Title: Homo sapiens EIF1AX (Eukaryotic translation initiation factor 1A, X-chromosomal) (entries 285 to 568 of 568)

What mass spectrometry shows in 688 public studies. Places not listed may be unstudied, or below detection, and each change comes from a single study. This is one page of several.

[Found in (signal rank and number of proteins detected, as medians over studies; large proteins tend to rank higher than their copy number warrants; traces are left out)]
  ventricular zone | #1100 of 2600 (1 study)
  differentiated neural progenitor cells | #1700 of 5900 (1 study)
  naive T cells | #1600 of 5400 (1 study)
  KBM-7 cells | #1900 of 7500 (1 study)
  SK-MEL-2 cells | #1800 of 6600 (1 study)
  kidney endothelial cells | #2100 of 8500 (1 study)
  C3A cells | #1300 of 3400 (1 study)
  HepaRG cells | #1100 of 2200 (1 study)
  pancreatic cancer cell lines | #1400 of 3500 (1 study)
  intrahepatic cholangiocarcinoma cell lines | #1200 of 2700 (1 study)
  nasal mucosa | #1500 of 4000 (1 study)
  colorectal tumor | #1700 of 5100 (4 studies, 1100 to 3000)
  iPSC-derived microglia | #1900 of 6700 (2 studies, 1500 to 2300)
  liver endothelial cells | #2100 of 8400 (1 study)
  skeletal muscle | #1500 of 4200 (3 studies, 1400 to 2300)
  mature monocyte-derived dendritic cells | #1400 of 3800 (1 study)
  coronary artery endothelial cells | #1300 of 3100 (1 study)
  neutrophils | #1300 of 2900 (2 studies, 1000 to 1500)
  liver spheroids | #900 of 1500 (1 study)
  cardiac endothelial cells | #2200 of 8400 (1 study)
  blood outgrowth endothelial cells | #2200 of 8300 (1 study)
  mature monocyte-derived dendritic cells (Homo sapiens with human herpesvirus 2) | #1500 of 3800 (1 study)
  stem cell-derived cardiomyocyte aggregates | #1500 of 4000 (1 study)
  LS180 cells | #2500 of 11000 (1 study)
  OVCAR-3 cells | #2200 of 8700 (2 studies, 1900 to 2600)
  SGBS preadipocytes | #1200 of 2600 (1 study)
  THP-1 cells (Homo sapiens with Mycobacterium marinum) | #1300 of 3100 (1 study)
  uterine fluid | #1200 of 2400 (1 study)
  SK-MEL-28 cells | #2000 of 7000 (2 studies, 1300 to 2800)
  endothelial cells | #1600 of 4300 (1 study)
  DKFZ-BT40 cells | #1800 of 5600 (1 study)
  circulating osteoprogenitor cells | #1300 of 2900 (1 study)
  COR-L24 cells | #2300 of 8500 (1 study)
  cervical squamous cell carcinoma cells | #1900 of 6300 (1 study)
  U2OS cells | #2000 of 6700 (8 studies, middle half 1700 to 2200)
  induced hepatocytes | #1900 of 5900 (1 study)
  monocyte-derived mature dendritic cells | #1500 of 3900 (1 study)
  RD cells (Homo sapiens with Enterovirus A71) | #1300 of 2600 (1 study)
  breast | #2000 of 6600 (2 studies, 930 to 3100)
  induced neurons | #1900 of 5900 (3 studies, 500 to 2900)
  differentiated neurons | #1400 of 3200 (1 study)
  RD cells | #2200 of 7700 (2 studies, 1200 to 3300)
  LS1034 cells | #2200 of 7900 (1 study)
  TT cells | #2300 of 8100 (1 study)
  CD4+ CAR-T cells | #1800 of 5100 (1 study)
  pancreas | #1300 of 2600 (2 studies)
  tumor-associated macrophages | #1700 of 4700 (2 studies, 1700 to 1800)
  OMM2.3 cells | #1500 of 3300 (1 study)
  DKFZ-BT66 cells | #1900 of 5700 (1 study)
  HSC-6 cells | #1500 of 3200 (1 study)
  mitral valve | #1400 of 3000 (1 study)
  osteoblasts | #2200 of 7100 (1 study)
  iPSC-derived cardiomyocytes | #2200 of 7100 (2 studies, 1500 to 2900)
  mature monocyte-derived dendritic cells (Homo sapiens with human herpesvirus 1) | #1600 of 3800 (1 study)
  HT-1080 cells | #2100 of 6600 (2 studies, 690 to 3600)
  thymus | #1500 of 3100 (1 study)
  mesangial cells | #2200 of 6800 (1 study)
  pancreatic islets | #1800 of 4700 (1 study)
  HUVEC | #2200 of 6500 (5 studies, 880 to 5600)
  liver | #1900 of 4800 (12 studies, middle half 1300 to 2300)
  astrocytes | #1900 of 4800 (2 studies, 1700 to 2100)
  KURAMOCHI cells | #1900 of 5100 (1 study)
  MDA-MB-468 cells | #2200 of 6700 (3 studies, 1200 to 5200)
  primary hepatocytes | #2000 of 5400 (2 studies, 1800 to 2200)
  fibroblasts (Homo sapiens with Murine respirovirus) | #2300 of 7300 (1 study)
  CD4+CCR6+ T cells | #1900 of 5000 (1 study)
  lentoid bodies | #2600 of 8700 (1 study)
  urinary bladder | #1900 of 4600 (1 study)
  UMRC-2 cells | #1400 of 2400 (1 study)
  synovial membrane | #2300 of 7000 (1 study)
  skeletal muscle myotubes | #1700 of 3600 (1 study)
  kidney cortex | #2200 of 6200 (1 study)
  ileum | #1700 of 3500 (1 study)
  colon | #1900 of 4400 (4 studies, 1200 to 3600)
  CaOV3 cells | #2000 of 5000 (1 study)
  lung adenocarcinoma cells | #2400 of 7100 (2 studies, 1900 to 2900)
  patient-derived tumoroids | #2300 of 6600 (1 study)
  trophoblast stem cells | #1900 of 4400 (1 study)
  placental villi | #1600 of 3200 (1 study)
  blood platelets | #1300 of 1900 (1 study)
  OCI-AML3 cells | #1900 of 4300 (1 study)
  Tig120 fibroblasts | #1700 of 3500 (1 study)
  placenta | #1500 of 2500 (1 study)
  THP-1 macrophages (Homo sapiens with Vaccinia virus) | #2500 of 7200 (1 study)
  choroid plexus organoids | #2300 of 6300 (1 study)
  MRC-5 cells (Homo sapiens with Simian adenovirus Y25 with Severe acute respiratory syndrome coronavirus 2) | #2300 of 5900 (1 study)
  organotypic epidermis | #2400 of 6700 (1 study)
  monocyte-derived mature dendritic cells (Homo sapiens with Human alphaherpesvirus 1) | #1900 of 3900 (1 study)
  myocardium | #1600 of 2800 (1 study)
  anterior lens capsule | #2200 of 5500 (1 study)
  monocyte-derived mature dendritic cells (Homo sapiens with Human alphaherpesvirus 2) | #1900 of 3900 (1 study)
  BT-474 cells | #2300 of 6100 (3 studies, 500 to 3800)
  blood neutrophils | #1900 of 4100 (5 studies, 1500 to 2500)
  cortical plate | #1500 of 2600 (1 study)
  iPSC-derived macrophages | #2200 of 5300 (3 studies, 1900 to 3000)
  PNT1A cells | #2200 of 5300 (1 study)
  iPSC-derived astrocytes | #2500 of 6900 (2 studies, 1700 to 3400)
  right atrium | #2200 of 5300 (1 study)
  left atrium | #2200 of 5300 (1 study)
  melanoma cells | #2400 of 6100 (2 studies, 1500 to 3200)
  WI-38 cells | #1500 of 2500 (1 study)
  fibroblasts (Homo sapiens with Human betaherpesvirus 5) | #2600 of 6900 (1 study)
  craniopharyngioma | #1900 of 3600 (1 study)
  UPMD2 cells | #1700 of 3200 (1 study)
  osteosarcoma cells | #2600 of 7100 (1 study)
  BJ-5ta cells | #2500 of 6400 (1 study)
  bladder cancer cell lines | #2200 of 4900 (1 study)
  prefrontal cortex | #2900 of 8500 (1 study)
  white matter | #2600 of 6900 (1 study)
  MRC-5 cells | #2400 of 5900 (1 study)
  glioblastoma cells | #3000 of 8700 (2 studies, 2000 to 3900)
  fibroblasts | #2400 of 5700 (4 studies, 2300 to 2500)
  sperm | #2300 of 5000 (3 studies, 2000 to 3300)
  bone marrow mesenchymal stem cells | #2700 of 7100 (1 study)
  T24 cells | #2900 of 7700 (2 studies, 980 to 4700)
  HFFF-TERT fibroblasts (Homo sapiens with human cytomegalovirus) | #2500 of 5800 (1 study)
  cardiac organoids | #2600 of 6600 (1 study)
  left ventricle | #2300 of 5000 (3 studies, 1500 to 2900)
  pancreatic duct-like organoids | #2300 of 5000 (2 studies, 2000 to 2700)
  sonicate fluid | #1700 of 2700 (1 study)
  pericytes (Homo sapiens with Severe acute respiratory syndrome coronavirus 2) | #2700 of 6500 (1 study)
  pericytes (Homo sapiens with Human immunodeficiency virus 1 with Severe acute respiratory syndrome coronavirus 2) | #2700 of 6500 (1 study)
  LPS141 cells | #2700 of 6600 (1 study)
  placental villi (Homo sapiens with Zika virus) | #1900 of 3200 (1 study)
  A673 cells | #2600 of 5900 (2 studies, 1600 to 3600)
  platelets | #2100 of 3800 (2 studies, 1800 to 2400)
  ovary | #2000 of 3600 (2 studies, 1400 to 2700)
  DAOY cells | #2600 of 5900 (2 studies, 1100 to 4200)
  cardiac microtissue | #2000 of 3300 (1 study)
  ARPE-19 cells | #2800 of 6600 (2 studies, 1200 to 4300)
  hippocampus | #2500 of 5000 (2 studies, 1500 to 3500)
  Flp-In 293 cells | #3100 of 7700 (1 study)
  Patu-T cells | #1800 of 2800 (1 study)
  HFF-1 cells | #2200 of 4000 (3 studies, 1800 to 3800)
  CD4+ T cells | #3100 of 7700 (3 studies, 1100 to 3900)
  brain microvascular endothelial cells | #2300 of 4100 (3 studies, 2300 to 2700)
  OCI-AML2 cells | #2400 of 4400 (1 study)
  pericytes | #3000 of 6500 (1 study)
  giant cell tumor of bone cells | #3100 of 7000 (1 study)
  heart | #2500 of 4300 (2 studies, 2100 to 2800)
  MDA-MB-231-LM2 cells | #2800 of 5600 (1 study)
  HCCLM3 cells | #2900 of 5800 (1 study)
  iPSC-derived endothelial cells | #3100 of 6700 (1 study)
  thyroid gland | #2400 of 4000 (1 study)
  UPMM3 cells | #2200 of 3200 (1 study)
  1321N1 cells | #4100 of 11000 (1 study)
  intestinal organoid monolayers (Homo sapiens with microbial community) | #3200 of 6300 (1 study)
  K029A cells | #3300 of 6600 (1 study)
  HPNE cells | #2900 of 4900 (1 study)
  Capan-2 cells | #2900 of 4900 (1 study)
  LM2 cells | #3500 of 7400 (1 study)
  CA1 region of hippocampus | #3000 of 5300 (1 study)
  lung | #3200 of 5800 (5 studies, 1700 to 5500)
  NB1 cells | #3900 of 8300 (2 studies, 1900 to 5800)
  memory T cells | #3200 of 5500 (1 study)
  kidney tubular epithelial cells | #4200 of 9200 (1 study)
  thoracic aorta | #3900 of 6800 (1 study)
  iPSC-derived neuronal cells | #4400 of 7600 (1 study)
  kidney tubulointerstitium | #4200 of 6800 (1 study)
  medulloblastoma | #4500 of 7700 (2 studies, 3500 to 5600)
  1BR3-hTERT cells | #4500 of 7400 (1 study)
  iPSC-derived astrocytes (Homo sapiens with JC polyomavirus) | #4700 of 7600 (1 study)
  placenta barrier model | #4900 of 7000 (1 study)
  medulloblastoma tumor | #5600 of 8300 (1 study)

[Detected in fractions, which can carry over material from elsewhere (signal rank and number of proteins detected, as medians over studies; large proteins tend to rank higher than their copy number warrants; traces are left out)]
  KU812 cells, RNA-binding proteome | #180 of 1400 (1 study)
  Huh7 cells, cytoplasm | #400 of 5700 (1 study)
  HEK293F cells, cytoplasm | #440 of 5700 (1 study)
  NCI-H2081 cells, culture medium | #240 of 1400 (1 study)
  LoVo cells, culture medium | #300 of 2100 (1 study)
  LS1034 cells, culture medium | #560 of 5700 (1 study)
  SW480 cells, culture medium | #350 of 2200 (1 study)
  apoptotic bodies, extracellular vesicles | #360 of 2200 (1 study)
  COLO 205 cells, culture medium | #410 of 2200 (1 study)
  HT-29 cells, culture medium | #400 of 2200 (1 study)
  HEK293 cells, mitochondria | #760 of 7000 (2 studies, 690 to 830)
  HCT116 cells, culture medium | #470 of 2400 (1 study)
  BLaER1 cells, chromatin | #710 of 4800 (1 study)
  HEK293 cells, culture medium | #550 of 2500 (1 study)
  iPSC-derived cardiomyocytes, culture medium | #430 of 1500 (1 study)
  pancreatic cancer cell lines, culture medium | #730 of 4100 (1 study)
  LoVo cells, extracellular vesicles | #550 of 2000 (1 study)
  colorectal cancer cell lines, culture medium | #800 of 4100 (1 study)
  lung cancer cell lines, culture medium | #830 of 4100 (1 study)
  HNSCC cell lines, culture medium | #770 of 3000 (1 study)
  K562 cells, NP-40-soluble fraction | #1000 of 5400 (1 study)
  MCF7 cells, extracellular vesicles | #730 of 2600 (1 study)
  cancer-associated fibroblasts, culture medium | #970 of 4100 (1 study)
  Expi293F cells, extracellular vesicles | #810 of 2900 (1 study)
  retina, lysis buffer extract | #1000 of 4400 (1 study)
  fibroblasts, cytosol | #1200 of 6100 (1 study)
  kidney organoids, cellular fraction | #1000 of 4100 (1 study)
  fibroblasts, cytosol (Homo sapiens with Murine respirovirus) | #1300 of 5900 (1 study)
  engineered vascular tissue, ECM-enriched extract (guanidine) | #1600 of 7800 (1 study)
  vascular smooth muscle cells, extracellular vesicles | #1100 of 3900 (1 study)
  fibroblasts, organelles | #1600 of 6700 (1 study)
  fibroblasts, organelles (Homo sapiens with Murine respirovirus) | #1600 of 6700 (1 study)
  HEK293F cells, nucleus | #1500 of 5100 (1 study)

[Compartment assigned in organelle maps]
  nucleus (UniProt gives cytoplasm) | U2OS cells
  proteasome | A549 cells

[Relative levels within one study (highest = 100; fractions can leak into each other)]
  haematopoietic and lymphoid cancer cell lines 100, large intestine cancer cell lines 77, stomach cancer cell lines 69, prostate cancer cell lines 65, down to biliary tract cancer cell lines 33
  SU.86.86 cells 100, KYSE-270 cells 64, TT cells 47, COR-L24 cells 46
  CAL-33 cells 100, HEK293T cells 84, SK-N-AS cells 49, Jurkat cells 42
  SNU-182 cells 100, PLC/PRF/5 cells 29, Huh7 cells 23, HLE cells 18, down to Hep3B cells 10
  NCI-H1975 cells 100, K562 cells 96, A431 cells 94, NCI-H2030 cells 70, down to MCF7 cells 44
  HEK293 cells 100, U2OS cells 37
  SNU-182 cells 100, PLC/PRF/5 cells 29, Huh7 cells 23, HLE cells 19, down to Hep3B cells 10
  GIN31 cells 100, GIN28 cells 44, GIN8 cells 42, astrocytes 24
  GIN31 cells membranes 100, GIN28 cells membranes 66, GIN8 cells membranes 64, astrocytes membranes 35
  ES-2 cells 100, IGROV1 cells 83, A2780 cells 79, SK-OV-3 cells 77, down to CaOV3 cells 39

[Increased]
  ulcerative colitis affected area vs control — ascending colon biopsies from pediatric patients — 1.7× (n=30)
  triple-negative breast tumor vs matched adjacent non-tumor tissue — surgically resected breast tissue from patients with triple-negative breast cancer — 2.6× (n=9)
  RS-35d (20 µM, 24 h) vs DMSO vehicle — human BxPC-3 pancreatic ductal adenocarcinoma cells — 1.8× (n=3)
  SARS-CoV-2 infection (24 h) vs mock — human Calu-3 cells — 1.7× (n=3)
  alpha variant SARS-CoV-2 (3 days) vs not infected — human Calu-3 lung adenocarcinoma cells — 1.7× (n=3)
  5 µM FRB44 vs untreated — patient-derived GNS166 glioma stem cells cultured as adherent neural stem cell cultures — 2.1× (n=4)
  5 µM FRB56 vs untreated — patient-derived GNS166 glioma stem cells cultured as adherent neural stem cell cultures — 2.2× (n=4)
  IL-1β vs vehicle control — culture medium of human HaCaT keratinocytes — 1.5× (n=5)
  chronic BRAF-inhibitor resistant vs parental, both DMSO-treated — human K029A melanoma cells — 1.4× (n=3)
  stimulation (anti-CD3/CD28, IL-12, IL-18, 18 h) vs IL-2 only — IL-2 expanded human MAIT cells isolated from blood and cultured — 1.5× (n=4)
  palbociclib (7 days) vs DMSO — serum-free culture medium of human MDA-MB-231 breast cancer cells — 1.3× (n=3)
  PDGFB vs DMSO — conditioned medium of human pancreatic stellate cells — 1.7× (n=3)
  10 µM TBBPA vs DMSO (8 days) — in vitro differentiated human SGBS adipocytes — 1.9× (n=4)

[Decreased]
  actinomycin D + nutlin-3a vs untreated — human A549 lung carcinoma cells (lysate) — 2.5× (n=3)
  TWS119 (7 µmol/L) vs DMSO — chronically stimulated human primary CD8+ T cells expanded in culture — 2.4× (n=3)
  doxycycline-induced EWSR1-ERG knockdown vs untreated — human CHLA-25 Ewing sarcoma cells with doxycycline-inducible EWSR1-ERG shRNA — 1.7× (n=3)
  FBL knockdown vs scrambled control, 96 h — cultured human cells — 1.6× (n=3)
  STM METTL3 inhibitor vs DMSO — secreted proteins in conditioned medium of cultured human cells — 1.7× (n=4)
  STM METTL3 inhibitor vs DMSO — cultured human cells — 1.3× (n=4)
  120 days of differentiation vs undifferentiated stem cells — human neocortex-derived neuroepithelial stem cell cultures — 1.5× (n=2)
  embryoid body differentiation vs undifferentiated stem cells — embryoid bodies differentiated from human HS980 embryonic stem cells vs human HS980 embryonic stem cells — 1.4× (n=3)
  doxycycline-induced EWSR1-ERG knockdown vs untreated — human EW-3 Ewing sarcoma cells with doxycycline-inducible EWSR1-ERG shRNA — 3× (n=3)
  Alzheimer's disease (Braak 4-6) vs non-demented controls (Braak 0-3) — frontal cortex tissue homogenates from human donors — 1.7× (n=30)
  V8 protease (24 h) vs vehicle control — culture medium of human HaCaT keratinocytes — 4.6× (n=5)
  day 12 of hepatogenic differentiation vs day 0 undifferentiated — human induced pluripotent stem cells undergoing hepatogenic differentiation — 2.5× (n=4)
  day 12 of HC3X differentiation vs day 0 undifferentiated — human induced pluripotent stem cells undergoing hepatogenic differentiation — 2.5× (n=4)
  day 20 of HC3X differentiation vs day 0 undifferentiated — human induced pluripotent stem cells undergoing hepatogenic differentiation — 3.6× (n=4)
  10 mM FAC with copper vs untreated — human Huh7 hepatoma cells — 1.5× (n=4)
  induced hepatocytes vs iPSCs, both control — induced hepatocytes differentiated from human iPSCs in culture vs human induced pluripotent stem cells — 2.2× (n=5)
  Ngn2-induced neurons (18 days) vs hiPSCs — human hiPSC-derived Ngn2-induced neurons vs human hiPSCs — 3.4× (n=2)
  day 1 vs day 0 of neuronal differentiation — H9 human embryonic stem cells differentiating into induced neurons by NGN2 induction — 1.4× (n=2)
  day 2 vs day 0 of neuronal differentiation — H9 human embryonic stem cells differentiating into induced neurons by NGN2 induction — 1.6× (n=2)
  day 4 vs day 0 of neuronal differentiation — H9 human embryonic stem cells differentiating into induced neurons by NGN2 induction — 1.9× (n=2)
  day 6 vs day 0 of neuronal differentiation — H9 human embryonic stem cells differentiating into induced neurons by NGN2 induction — 1.9× (n=2); this study has 3 more such comparisons
  9 days of differentiation vs undifferentiated iPSCs — human iPSC-derived NGN2-induced glial-free excitatory neurons (igNeurons) differentiated from iPSCs — 3.1× (n=3)
  day 15 vs day 9 of differentiation — human iPSC-derived NGN2-induced glial-free excitatory neurons (igNeurons) differentiated from iPSCs — 1.6× (n=3)
  day 40 neurons vs undifferentiated iPSCs — human iPSC-derived NGN2-induced glial-free excitatory neurons (igNeurons) differentiated from iPSCs — 7.4× (n=3)
  day 60 vs day 5 of maturation, cTnC D65A mutant — human iPSC-derived cardiomyocytes — 9.6× (n=3)
  iPSC-derived endothelial cells (day 21) vs undifferentiated iPSCs — human iPSC-derived endothelial cells vs human induced pluripotent stem cells — 2.7× (n=3)
  day 17 of differentiation vs day 0 — human induced pluripotent stem cells differentiated into keratinocytes in culture — 2.4× (n=5)
  passage 0 vs day 17 of differentiation — human induced pluripotent stem cells differentiated into keratinocytes in culture — 2.6× (n=5)
  day 5 vs day 3 of doxycycline-induced NGN3 differentiation — human NGN3-inducible iPSC-derived neurons (NGN3m line) differentiated in culture — 2× (n=3)
  day 7 of differentiation vs day 0 iPSCs — human Ff-I01 iPSCs differentiated into hepatocyte-like cells in 2D culture — 1.3× (n=3)
  day 13 of differentiation vs day 0 iPSCs — human Ff-I01 iPSCs differentiated into hepatocyte-like cells in 2D culture — 1.8× (n=3)
  day 17 of differentiation vs day 0 iPSCs — human Ff-I01 iPSCs differentiated into hepatocyte-like cells in 2D culture — 2.4× (n=2)
  day 21 of differentiation vs day 0 iPSCs — human Ff-I01 iPSCs differentiated into hepatocyte-like cells in 2D culture — 2× (n=3)
  day 15 of differentiation vs day 0, wild type — human LUHMES cells differentiated towards neurons in culture — 2.4× (n=3)
  TGF-β1 (10 days) vs untreated — human MCF10A cells — 1.4× (n=2)
  long-term estrogen-deprived (LTED) cells in their own estrogen-free medium vs parental cells in normal medium — human MCF7 breast cancer cells — 1.6× (n=3)
  palbociclib (7 days) vs DMSO, in serum-containing medium — human MDA-MB-231 breast cancer cells — 1.8× (n=2)
  palbociclib (7 days) vs DMSO, serum-free medium for the last 24 h — human MDA-MB-231 breast cancer cells — 1.4× (n=3)
  differentiation time point 10 vs time point 1 — human iPSC-derived patterned motor neurons — 2.9× (n=2)
  acinar cell carcinoma vs normal — formalin-fixed paraffin-embedded pancreas tissue from people — 1.6× (n=9)
  pancreatic ductal adenocarcinoma vs normal — formalin-fixed paraffin-embedded pancreas tissue from people — 1.8× (n=9)
  retinoic acid in 10% FBS for 6 days vs undifferentiated — human SH-SY5Y neuroblastoma cells — 1.9× (n=3)
  retinoic acid then retinoic acid plus TPA in 10% FBS for 6 days vs undifferentiated — human SH-SY5Y neuroblastoma cells — 1.9× (n=3)
  retinoic acid in 3% FBS for 6 days vs undifferentiated — human SH-SY5Y neuroblastoma cells — 1.6× (n=3)
  retinoic acid then retinoic acid plus TPA in 3% FBS for 6 days vs undifferentiated — human SH-SY5Y neuroblastoma cells — 1.6× (n=3)
  TBXT-inhibiting DARPin D4 vs control DARPin E3_5, both with non-targeting sgRNA — human UM-Chor1 chordoma cells expressing Cas9 — 2.4× (n=3)

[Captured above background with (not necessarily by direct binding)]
  RPN11-biotin pull-down vs untagged wild-type control, not crosslinked — streptavidin pull-downs from human HCT116 cells — 2.5× (n=2)
  AMP-Rlig1 pull-down vs bead control, menadione-treated cells — pull-downs with recombinant AMP-Rlig1 from lysates of human HEK293 Rlig1-knockout cells vs pull-downs with beads alone from lysates of human HEK293 Rlig1-knockout cells — 3.8× (n=3)
  K57A-Rlig1 pull-down vs bead control, menadione-treated cells — pull-downs with recombinant K57A-Rlig1 from lysates of human HEK293 Rlig1-knockout cells vs pull-downs with beads alone from lysates of human HEK293 Rlig1-knockout cells — 3.4× (n=3)

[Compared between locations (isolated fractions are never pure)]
  nucleus vs cytosol, resting cells — Homo sapiens CD4+ T cells — 5.6× lower (n=3)
  membrane/organelle fraction vs cytosol, resting cells — Homo sapiens CD4+ T cells — 2.4× lower (n=3)
  isolated cerebral vessels vs bulk cortical tissue — cortical brain tissue of healthy adult humans — 3× lower (n=4)
  foreskin fibroblasts vs HS980 embryonic stem cells — Homo sapiens — 1.7× lower (n=3)
  plasma membrane vs crude membrane in hCMEC/D3 cells — Homo sapiens hCMEC/D3 cells — 1.5× lower (n=3)
  nuclear fraction vs cytoplasmic fraction — Homo sapiens HEK293F cells — 4× lower (n=4)
  RKO cells vs iPSCs — Homo sapiens — 1.5× lower (n=3)
  small extracellular vesicles vs cell lysate — human SW480 colorectal cancer cells — 5.6× lower (n=3)
  small membrane-bound remnants vs cell lysate — human SW480 colorectal cancer cells — 3.1× lower (n=3)
  small extracellular vesicles vs cell lysate — human SW620 colorectal cancer cells — 11× lower (n=3)
  large extracellular vesicles vs cell lysate — human SW620 colorectal cancer cells — 5.7× lower (n=3)
  small membrane-bound remnants vs cell lysate — human SW620 colorectal cancer cells — 2.1× lower (n=3)

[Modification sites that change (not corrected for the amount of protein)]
  Y106 phosphotyrosine (P47813): pirtobrutinib vs DMSO in wild-type BTK cells — human TMD8 lymphoma cells expressing BTK — 1.3× higher (n=2)